== Homo sapiens ZMYND12 (Zinc finger MYND domain-containing protein 12) [Q9H0C1] ==

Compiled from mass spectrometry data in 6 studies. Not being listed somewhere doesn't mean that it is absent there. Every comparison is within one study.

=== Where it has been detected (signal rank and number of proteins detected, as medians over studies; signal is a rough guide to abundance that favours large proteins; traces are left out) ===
- sperm	#1300 of 5000 (5 studies, 890 to 2200)

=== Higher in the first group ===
- day 3 vs day 0 of neuronal induction, 3D culture — human ReNcell neural stem cells differentiated into neurons — 2.4x (n=2)
- day 8 vs day 0 of neuronal induction, 3D culture — human ReNcell neural stem cells differentiated into neurons — 2.9x (n=2)
- day 18 vs day 0 of neuronal induction, 3D culture — human ReNcell neural stem cells differentiated into neurons — 3.5x (n=2)